T-cell surface glycoprotein CD8 alpha chain (Cd8a) in Mus musculus [P01731]

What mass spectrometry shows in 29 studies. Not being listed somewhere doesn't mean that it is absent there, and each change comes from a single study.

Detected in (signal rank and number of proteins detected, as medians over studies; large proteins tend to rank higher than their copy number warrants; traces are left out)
* thymus	#1700 of 7900 (2 studies, 1200 to 2300)
* CD8+ T cells	#1700 of 6700 (11 studies, middle half 1500 to 2700)
* T cells	#1700 of 6100 (3 studies, 1000 to 1900)
* T-cell blasts	#1600 of 4100 (1 study)
* naive CD8+ T cells	#1700 of 4700 (2 studies, 1700 to 1800)
* spleen T cells	#1800 of 3300 (1 study)
* cytotoxic T cells	#2600 of 6600 (5 studies, 1500 to 3200)

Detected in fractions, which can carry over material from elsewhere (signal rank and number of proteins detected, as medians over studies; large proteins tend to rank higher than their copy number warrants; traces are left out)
* T-cell blasts, T-cell immunological synaptosomes	#60 of 3300 (1 study)
* T-cell blasts, exosomes	#200 of 3500 (1 study)
* cytotoxic T cells, extracellular vesicles	#180 of 1500 (1 study)
* splenic dendritic cells, plasma membrane	#300 of 1400 (1 study)

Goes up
* Myc knockout vs control — splenic follicular B cells from mice, sorted and activated in culture with anti-IgM and IL-4 for 24 h — 1.9x (n=3)
* hypoxia vs normoxia, wild type — murine T cells — 2.1x (n=4)

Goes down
* Dot1l knockout vs wild type — mouse CD8 T cells activated and expanded in culture for 8 days — 2.4x (n=4)
* SGC-0946 vs DMSO — mouse CD8 T cells activated and expanded in culture for 8 days — 2.1x (n=4)
* cold (5 °C) vs thermoneutral (30 °C), 3 weeks — subcutaneous white adipose tissue of male C57BL/6J mice — 1.9x (n=5)

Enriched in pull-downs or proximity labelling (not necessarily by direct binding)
* lock-HRP conjugate vs unlinked lock and HRP mixture, on pMHC N4 probes — streptavidin pull-downs of biotin-tagged proteins from OT-1 CD8+ T cells on DNA tension probe surfaces presenting pMHC N4 — 3.1x (n=3)

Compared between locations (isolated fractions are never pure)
* exosomes vs parental cell lysate — Mus musculus T-cell blasts — 61x higher (n=3)
* TIS vs parental cell lysate — Mus musculus T-cell blasts — 150x higher (n=3)
* exosomes vs parental cell lysate — Mus musculus T-cell blasts — 28x higher (n=3)
* CD8+ vs CD4+ T-cell blast lysate — Mus musculus T-cell blasts — 24x higher (n=3)